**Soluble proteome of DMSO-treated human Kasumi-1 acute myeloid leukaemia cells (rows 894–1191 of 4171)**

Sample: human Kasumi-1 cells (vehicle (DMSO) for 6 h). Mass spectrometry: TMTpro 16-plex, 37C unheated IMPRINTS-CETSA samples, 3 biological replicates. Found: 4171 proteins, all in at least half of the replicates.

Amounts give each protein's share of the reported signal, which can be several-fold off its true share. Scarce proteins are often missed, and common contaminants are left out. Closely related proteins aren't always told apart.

894. NCDN – Neurochondrin  280 ppm
895. NUDCD1 – NudC domain-containing protein 1  280 ppm
896. NMT1 – Glycylpeptide N-tetradecanoyltransferase 1  280 ppm
897. SRSF2 – Serine/arginine-rich splicing factor 2  280 ppm
898. PPP2R2A – Serine/threonine-protein phosphatase 2A 55 kDa regulatory subunit B alpha isoform  280 ppm
899. ADA2 – Adenosine deaminase 2  280 ppm
900. RO60 – RNA-binding protein RO60  280 ppm
901. TARDBP – TAR DNA-binding protein 43  280 ppm
902. RPL24 – Large ribosomal subunit protein eL24  280 ppm
903. BCLAF1 – Bcl-2-associated transcription factor 1  280 ppm
904. NCAPD2 – Condensin complex subunit 1  280 ppm
905. HNRNPA3 – Heterogeneous nuclear ribonucleoprotein A3  280 ppm
906. PABPN1 – Polyadenylate-binding protein 2  280 ppm
907. CAPN1 – Calpain-1 catalytic subunit  270 ppm
908. HIBCH – 3-hydroxyisobutyryl-CoA hydrolase, mitochondrial  270 ppm
909. IPO4 – Importin-4  270 ppm
910. MYO9B – Unconventional myosin-IXb  270 ppm
911. SMARCD2 – SWI/SNF-related matrix-associated actin-dependent regulator of chromatin subfamily D member 2  270 ppm
912. PRPF6 – Pre-mRNA-processing factor 6  270 ppm
913. CDK12 – Cyclin-dependent kinase 12  270 ppm
914. PES1 – Pescadillo homolog  270 ppm
915. PCMT1 – Protein-L-isoaspartate(D-aspartate) O-methyltransferase  270 ppm
916. RPL28 – Large ribosomal subunit protein eL28  270 ppm
917. ALDH4A1 – Delta-1-pyrroline-5-carboxylate dehydrogenase, mitochondrial  270 ppm
918. HEXB – Beta-hexosaminidase subunit beta  270 ppm
919. FTSJ3 – pre-rRNA 2'-O-ribose RNA methyltransferase FTSJ3  270 ppm
920. DDX18 – ATP-dependent RNA helicase DDX18  270 ppm
921. MAGOH – Protein mago nashi homolog  270 ppm
922. TKFC – Triokinase/FMN cyclase  270 ppm
923. PRPF4 – U4/U6 small nuclear ribonucleoprotein Prp4  270 ppm
924. YLPM1 – YLP motif-containing protein 1  270 ppm
925. KIF2A – Kinesin-like protein KIF2A  270 ppm
926. CTNNBL1 – Beta-catenin-like protein 1  270 ppm
927. SSBP1 – Single-stranded DNA-binding protein, mitochondrial  270 ppm
928. PML – Protein PML  270 ppm
929. VPS29 – Vacuolar protein sorting-associated protein 29  270 ppm
930. UBA3 – NEDD8-activating enzyme E1 catalytic subunit  270 ppm
931. RHOG – Rho-related GTP-binding protein RhoG  270 ppm
932. ERP44 – Endoplasmic reticulum resident protein 44  270 ppm
933. RBM6 – RNA-binding protein 6  270 ppm
934. NUDT21 – Cleavage and polyadenylation specificity factor subunit 5  260 ppm
935. PPWD1 – Peptidylprolyl isomerase domain and WD repeat-containing protein 1  260 ppm
936. DIDO1 – Death-inducer obliterator 1  260 ppm
937. EIF4G3 – Eukaryotic translation initiation factor 4 gamma 3  260 ppm
938. PPP4R3A – Serine/threonine-protein phosphatase 4 regulatory subunit 3A  260 ppm
939. DNAJC3 – DnaJ homolog subfamily C member 3  260 ppm
940. CMPK1 – UMP-CMP kinase  260 ppm
941. HK2 – Hexokinase-2  260 ppm
942. MTHFD1L – Monofunctional C1-tetrahydrofolate synthase, mitochondrial  260 ppm
943. GSPT1 – Eukaryotic peptide chain release factor GTP-binding subunit ERF3A  260 ppm
944. IVD – Isovaleryl-CoA dehydrogenase, mitochondrial  260 ppm
945. SH3GL1 – Endophilin-A2  260 ppm
946. RTRAF – RNA transcription, translation and transport factor protein  260 ppm
947. NPC2 – NPC intracellular cholesterol transporter 2  260 ppm
948. MT2A – Metallothionein-2  260 ppm
949. PM20D2 – Xaa-Arg dipeptidase  260 ppm
950. EDC4 – Enhancer of mRNA-decapping protein 4  260 ppm
951. RNASEH2A – Ribonuclease H2 subunit A  260 ppm
952. CCDC124 – Coiled-coil domain-containing protein 124  260 ppm
953. BCCIP – BRCA2 and CDKN1A-interacting protein  260 ppm
954. TRMT1 – tRNA (guanine(26)-N(2))-dimethyltransferase  260 ppm
955. RPL13A – Large ribosomal subunit protein uL13  260 ppm
956. ITGB1 – Integrin beta-1  260 ppm
957. GSTM1 – Glutathione S-transferase Mu 1  260 ppm
958. FARSA – Phenylalanine--tRNA ligase alpha subunit  260 ppm
959. PSMD9 – 26S proteasome non-ATPase regulatory subunit 9  260 ppm
960. GIT2 – ARF GTPase-activating protein GIT2  260 ppm
961. PALM2AKAP2 – PALM2-AKAP2 fusion protein  260 ppm
962. STAT5B – Signal transducer and activator of transcription 5B  260 ppm
963. EIF4E – Eukaryotic translation initiation factor 4E  260 ppm
964. PSMD4 – 26S proteasome non-ATPase regulatory subunit 4  250 ppm
965. PFDN1 – Prefoldin subunit 1  250 ppm
966. GATAD2A – Transcriptional repressor p66-alpha  250 ppm
967. SNRPB2 – U2 small nuclear ribonucleoprotein B''  250 ppm
968. BTF3 – Transcription factor BTF3  250 ppm
969. CPT2 – Carnitine O-palmitoyltransferase 2, mitochondrial  250 ppm
970. S100A11 – Protein S100-A11  250 ppm
971. SON – Protein SON  250 ppm
972. TNKS1BP1 – 182 kDa tankyrase-1-binding protein  250 ppm
973. RAB5C – Ras-related protein Rab-5C  250 ppm
974. EPB41 – Protein 4.1  250 ppm
975. TOP2B – DNA topoisomerase 2-beta  250 ppm
976. RPL23 – Large ribosomal subunit protein uL14  250 ppm
977. PIK3R1 – Phosphatidylinositol 3-kinase regulatory subunit alpha  250 ppm
978. CORO1C – Coronin-1C  250 ppm
979. AARS2 – Alanine--tRNA ligase, mitochondrial  250 ppm
980. SH3BP1 – SH3 domain-binding protein 1  250 ppm
981. RPL34 – Large ribosomal subunit protein eL34  250 ppm
982. BASP1 – Brain acid soluble protein 1  250 ppm
983. PIK3CD – Phosphatidylinositol 4,5-bisphosphate 3-kinase catalytic subunit delta isoform  250 ppm
984. PTMS – Parathymosin  250 ppm
985. CPSF6 – Cleavage and polyadenylation specificity factor subunit 6  250 ppm
986. PAPOLA – Poly(A) polymerase alpha  250 ppm
987. NENF – Neudesin  250 ppm
988. RBM26 – RNA-binding protein 26  250 ppm
989. GSR – Glutathione reductase, mitochondrial  250 ppm
990. PALS2 – Protein PALS2  250 ppm
991. SUMO3 – Small ubiquitin-related modifier 3  250 ppm
992. SETD3 – Actin-histidine N-methyltransferase  250 ppm
993. RANBP3 – Ran-binding protein 3  250 ppm
994. HNRNPDL – Heterogeneous nuclear ribonucleoprotein D-like  250 ppm
995. PPP1R9B – Neurabin-2  250 ppm
996. ZC3HAV1 – Zinc finger CCCH-type antiviral protein 1  240 ppm
997. PUS1 – Pseudouridylate synthase 1 homolog  240 ppm
998. TUBB6 – Tubulin beta-6 chain  240 ppm
999. ALDOC – Fructose-bisphosphate aldolase C  240 ppm
1000. PFDN5 – Prefoldin subunit 5  240 ppm
1001. HDGFL2 – Hepatoma-derived growth factor-related protein 2  240 ppm
1002. RPS12 – Small ribosomal subunit protein eS12  240 ppm
1003. NPLOC4 – Nuclear protein localization protein 4 homolog  240 ppm
1004. USP47 – Ubiquitin carboxyl-terminal hydrolase 47  240 ppm
1005. CTBP2 – C-terminal-binding protein 2  240 ppm
1006. RRM2 – Ribonucleoside-diphosphate reductase subunit M2  240 ppm
1007. NCKAP1L – Nck-associated protein 1-like  240 ppm
1008. SRP14 – Signal recognition particle 14 kDa protein  240 ppm
1009. ARHGAP15 – Rho GTPase-activating protein 15  240 ppm
1010. TNPO3 – Transportin-3  240 ppm
1011. RBM8A – RNA-binding protein 8A  240 ppm
1012. UBE2K – Ubiquitin-conjugating enzyme E2 K  240 ppm
1013. UNC13D – Protein unc-13 homolog D  240 ppm
1014. TES – Testin  240 ppm
1015. ZNHIT6 – Box C/D snoRNA protein 1  240 ppm
1016. PSMB2 – Proteasome subunit beta type-2  240 ppm
1017. GAPVD1 – GTPase-activating protein and VPS9 domain-containing protein 1  240 ppm
1018. ANKHD1 – Ankyrin repeat and KH domain-containing protein 1  240 ppm
1019. LYPLA1 – Acyl-protein thioesterase 1  240 ppm
1020. NOP58 – Nucleolar protein 58  240 ppm
1021. RAB3GAP1 – Rab3 GTPase-activating protein catalytic subunit  240 ppm
1022. KPNA3 – Importin subunit alpha-4  240 ppm
1023. PRDX2 – Peroxiredoxin-2  240 ppm
1024. PSPC1 – Paraspeckle component 1  240 ppm
1025. DIP2B – Disco-interacting protein 2 homolog B  240 ppm
1026. SNRPD3 – Small nuclear ribonucleoprotein Sm D3  240 ppm
1027. LMNB2 – Lamin-B2  240 ppm
1028. PRPF40A – Pre-mRNA-processing factor 40 homolog A  240 ppm
1029. ATP1A1 – Sodium/potassium-transporting ATPase subunit alpha-1  240 ppm
1030. EIF6 – Eukaryotic translation initiation factor 6  240 ppm
1031. ACAD9 – Complex I assembly factor ACAD9, mitochondrial  240 ppm
1032. TATDN1 – Deoxyribonuclease TATDN1  240 ppm
1033. CNBP – CCHC-type zinc finger nucleic acid binding protein  240 ppm
1034. AIP – AH receptor-interacting protein  240 ppm
1035. ETHE1 – Persulfide dioxygenase ETHE1, mitochondrial  240 ppm
1036. PTK2B – Protein-tyrosine kinase 2-beta  230 ppm
1037. SF3A3 – Splicing factor 3A subunit 3  230 ppm
1038. UBE2L3 – Ubiquitin-conjugating enzyme E2 L3  230 ppm
1039. SCAF11 – Protein SCAF11  230 ppm
1040. RPIA – Ribose-5-phosphate isomerase  230 ppm
1041. CHCHD2 – Coiled-coil-helix-coiled-coil-helix domain-containing protein 2  230 ppm
1042. CORO1B – Coronin-1B  230 ppm
1043. UPF2 – Regulator of nonsense transcripts 2  230 ppm
1044. HPDL – 4-hydroxyphenylpyruvate dioxygenase-like protein  230 ppm
1045. LZIC – Protein LZIC  230 ppm
1046. LUZP1 – Leucine zipper protein 1  230 ppm
1047. NLN – Neurolysin, mitochondrial  230 ppm
1048. PLEK – Pleckstrin  230 ppm
1049. CCDC93 – Coiled-coil domain-containing protein 93  230 ppm
1050. CUL5 – Cullin-5  230 ppm
1051. ARMC6 – Armadillo repeat-containing protein 6  230 ppm
1052. SUMO2 – Small ubiquitin-related modifier 2  230 ppm
1053. OXCT1 – Succinyl-CoA:3-ketoacid coenzyme A transferase 1, mitochondrial  230 ppm
1054. STX7 – Syntaxin-7  230 ppm
1055. LSM7 – U6 snRNA-associated Sm-like protein LSm7  230 ppm
1056. XPNPEP3 – Xaa-Pro aminopeptidase 3  230 ppm
1057. SBDS – Ribosome maturation protein SBDS  230 ppm
1058. ESD – S-formylglutathione hydrolase  230 ppm
1059. SEC16A – Protein transport protein Sec16A  230 ppm
1060. VPS13C – Intermembrane lipid transfer protein VPS13C  230 ppm
1061. G3BP1 – Ras GTPase-activating protein-binding protein 1  230 ppm
1062. MAD2L1 – Mitotic spindle assembly checkpoint protein MAD2A  230 ppm
1063. RBM10 – RNA-binding protein 10  230 ppm
1064. ACO1 – Cytoplasmic aconitate hydratase  230 ppm
1065. HMGB2 – High mobility group protein B2  230 ppm
1066. RPS14 – Small ribosomal subunit protein uS11  230 ppm
1067. AK3 – GTP:AMP phosphotransferase AK3, mitochondrial  230 ppm
1068. TOMM70 – Mitochondrial import receptor subunit TOM70  230 ppm
1069. TRNT1 – CCA tRNA nucleotidyltransferase 1, mitochondrial  230 ppm
1070. NT5C2 – Cytosolic purine 5'-nucleotidase  230 ppm
1071. ARHGAP4 – Rho GTPase-activating protein 4  230 ppm
1072. PBDC1 – Protein PBDC1  230 ppm
1073. TSFM – Elongation factor Ts, mitochondrial  230 ppm
1074. TACC1 – Transforming acidic coiled-coil-containing protein 1  230 ppm
1075. ZC3H4 – Zinc finger CCCH domain-containing protein 4  230 ppm
1076. MANF – Mesencephalic astrocyte-derived neurotrophic factor  230 ppm
1077. MRPS22 – Small ribosomal subunit protein mS22  230 ppm
1078. GTPBP4 – GTP-binding protein 4  230 ppm
1079. NAMPT – Nicotinamide phosphoribosyltransferase  230 ppm
1080. VAT1 – Synaptic vesicle membrane protein VAT-1 homolog  230 ppm
1081. EML4 – Echinoderm microtubule-associated protein-like 4  230 ppm
1082. RAB3GAP2 – Rab3 GTPase-activating protein non-catalytic subunit  230 ppm
1083. METAP2 – Methionine aminopeptidase 2  230 ppm
1084. MCCC2 – Methylcrotonoyl-CoA carboxylase beta chain, mitochondrial  230 ppm
1085. GFM1 – Elongation factor G, mitochondrial  230 ppm
1086. IST1 – IST1 homolog  230 ppm
1087. JPT1 – Jupiter microtubule associated homolog 1  230 ppm
1088. STXBP2 – Syntaxin-binding protein 2  230 ppm
1089. CLIC4 – Chloride intracellular channel protein 4  220 ppm
1090. EDF1 – Endothelial differentiation-related factor 1  220 ppm
1091. IRF2BP2 – Interferon regulatory factor 2-binding protein 2  220 ppm
1092. CELF2 – CUGBP Elav-like family member 2  220 ppm
1093. NUDCD3 – NudC domain-containing protein 3  220 ppm
1094. COPS3 – COP9 signalosome complex subunit 3  220 ppm
1095. ELAVL1 – ELAV-like protein 1  220 ppm
1096. NCAPG – Condensin complex subunit 3  220 ppm
1097. RCSD1 – CapZ-interacting protein  220 ppm
1098. ARL2 – ADP-ribosylation factor-like protein 2  220 ppm
1099. VPS4B – Vacuolar protein sorting-associated protein 4B  220 ppm
1100. WASHC5 – WASH complex subunit 5  220 ppm
1101. HNRNPA0 – Heterogeneous nuclear ribonucleoprotein A0  220 ppm
1102. OGA – Protein O-GlcNAcase  220 ppm
1103. GRIPAP1 – GRIP1-associated protein 1  220 ppm
1104. GNS – N-acetylglucosamine-6-sulfatase  220 ppm
1105. NIPSNAP2 – Protein NipSnap homolog 2  220 ppm
1106. ATP5IF1 – ATPase inhibitor, mitochondrial  220 ppm
1107. EXOC4 – Exocyst complex component 4  220 ppm
1108. DTYMK – Thymidylate kinase  220 ppm
1109. EIF3M – Eukaryotic translation initiation factor 3 subunit M  220 ppm
1110. UCHL3 – Ubiquitin carboxyl-terminal hydrolase isozyme L3  220 ppm
1111. GPX4 – Phospholipid hydroperoxide glutathione peroxidase GPX4  220 ppm
1112. HNRNPUL1 – Heterogeneous nuclear ribonucleoprotein U-like protein 1  220 ppm
1113. UROD – Uroporphyrinogen decarboxylase  220 ppm
1114. WAPL – Wings apart-like protein homolog  220 ppm
1115. ABCF3 – ATP-binding cassette sub-family F member 3  220 ppm
1116. SRSF6 – Serine/arginine-rich splicing factor 6  220 ppm
1117. SLIRP – SRA stem-loop-interacting RNA-binding protein, mitochondrial  220 ppm
1118. FAF1 – FAS-associated factor 1  220 ppm
1119. DOK3 – Docking protein 3  220 ppm
1120. UBASH3B – Ubiquitin-associated and SH3 domain-containing protein B  220 ppm
1121. TOP1 – DNA topoisomerase 1  220 ppm
1122. MCMBP – Mini-chromosome maintenance complex-binding protein  220 ppm
1123. MYO1G – Unconventional myosin-Ig  220 ppm
1124. THYN1 – Thymocyte nuclear protein 1  220 ppm
1125. PSME3 – Proteasome activator complex subunit 3  210 ppm
1126. PAFAH1B3 – Platelet-activating factor acetylhydrolase IB subunit alpha1  210 ppm
1127. SNX1 – Sorting nexin-1  210 ppm
1128. PSIP1 – PC4 and SFRS1-interacting protein  210 ppm
1129. CD2AP – CD2-associated protein  210 ppm
1130. UBR5 – E3 ubiquitin-protein ligase UBR5  210 ppm
1131. GPS1 – COP9 signalosome complex subunit 1  210 ppm
1132. SF3A2 – Splicing factor 3A subunit 2  210 ppm
1133. RPL22 – Large ribosomal subunit protein eL22  210 ppm
1134. RPL8 – Large ribosomal subunit protein uL2  210 ppm
1135. ARPC3 – Actin-related protein 2/3 complex subunit 3  210 ppm
1136. NADSYN1 – Glutamine-dependent NAD(+) synthetase  210 ppm
1137. PRPF31 – U4/U6 small nuclear ribonucleoprotein Prp31  210 ppm
1138. TBCE – Tubulin-specific chaperone E  210 ppm
1139. RBM17 – Splicing factor 45  210 ppm
1140. BOD1L1 – Biorientation of chromosomes in cell division protein 1-like 1  210 ppm
1141. PAIP1 – Polyadenylate-binding protein-interacting protein 1  210 ppm
1142. UBE2V2 – Ubiquitin-conjugating enzyme E2 variant 2  210 ppm
1143. RPL31 – Large ribosomal subunit protein eL31  210 ppm
1144. TSN – Translin  210 ppm
1145. MESD – LRP chaperone MESD  210 ppm
1146. TRMT5 – tRNA (guanine(37)-N(1))-methyltransferase  210 ppm
1147. PAFAH1B1 – Platelet-activating factor acetylhydrolase IB subunit beta  210 ppm
1148. ATP6V1C1 – V-type proton ATPase subunit C 1  210 ppm
1149. TMOD3 – Tropomodulin-3  210 ppm
1150. VPS26A – Vacuolar protein sorting-associated protein 26A  210 ppm
1151. ARPC4 – Actin-related protein 2/3 complex subunit 4  210 ppm
1152. ZRANB2 – Zinc finger Ran-binding domain-containing protein 2  210 ppm
1153. LACTB2 – Endoribonuclease LACTB2  210 ppm
1154. MIF – Macrophage migration inhibitory factor  210 ppm
1155. HGS – Hepatocyte growth factor-regulated tyrosine kinase substrate  210 ppm
1156. SNX3 – Sorting nexin-3  210 ppm
1157. PYM1 – Partner of Y14 and mago  210 ppm
1158. BAG6 – Large proline-rich protein BAG6  210 ppm
1159. AP1G1 – AP-1 complex subunit gamma-1  210 ppm
1160. TTC27 – Tetratricopeptide repeat protein 27  210 ppm
1161. UBE2E2 – Ubiquitin-conjugating enzyme E2 E2  210 ppm
1162. AKAP8 – A-kinase anchor protein 8  210 ppm
1163. ELAC2 – Zinc phosphodiesterase ELAC protein 2  210 ppm
1164. AP3B1 – AP-3 complex subunit beta-1  210 ppm
1165. RPL36 – Large ribosomal subunit protein eL36  210 ppm
1166. DARS2 – Aspartate--tRNA ligase, mitochondrial  210 ppm
1167. GAK – Cyclin-G-associated kinase  200 ppm
1168. CNP – 2',3'-cyclic-nucleotide 3'-phosphodiesterase  200 ppm
1169. ZPR1 – Zinc finger protein ZPR1  200 ppm
1170. SH3KBP1 – SH3 domain-containing kinase-binding protein 1  200 ppm
1171. SIN3A – Paired amphipathic helix protein Sin3a  200 ppm
1172. RPL27 – Large ribosomal subunit protein eL27  200 ppm
1173. MLH1 – DNA mismatch repair protein Mlh1  200 ppm
1174. PDLIM1 – PDZ and LIM domain protein 1  200 ppm
1175. IWS1 – Protein IWS1 homolog  200 ppm
1176. DCPS – m7GpppX diphosphatase  200 ppm
1177. DDAH2 – Putative hydrolase DDAH2  200 ppm
1178. FLII – Protein flightless-1 homolog  200 ppm
1179. PYCARD – Apoptosis-associated speck-like protein containing a CARD  200 ppm
1180. RPS13 – Small ribosomal subunit protein uS15  200 ppm
1181. CDC73 – Parafibromin  200 ppm
1182. H3BNC9 – Cytoplasmic polyadenylation element-binding protein 1  200 ppm
1183. VAV1 – Proto-oncogene vav  200 ppm
1184. PACSIN2 – Protein kinase C and casein kinase substrate in neurons protein 2  200 ppm
1185. PPP1R18 – Phostensin  200 ppm
1186. BAIAP2 – BAR/IMD domain-containing adapter protein 2  200 ppm
1187. PHF6 – PHD finger protein 6  200 ppm
1188. NAXE – NAD(P)H-hydrate epimerase  200 ppm
1189. AP1B1 – AP-1 complex subunit beta-1  200 ppm
1190. PIP4K2A – Phosphatidylinositol 5-phosphate 4-kinase type-2 alpha  200 ppm
1191. RELA – Transcription factor p65  200 ppm